# Macaca fascicularis UAP1 – UDP-N-acetylglucosamine pyrophosphorylase 1

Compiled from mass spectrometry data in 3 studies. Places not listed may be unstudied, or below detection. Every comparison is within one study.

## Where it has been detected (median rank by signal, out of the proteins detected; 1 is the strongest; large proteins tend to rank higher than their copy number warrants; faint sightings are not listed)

sperm: #980 of 1500 (1 study)
liver: #2200 of 4300 (1 study)
cerebral cortex: #3400 of 5300 (1 study)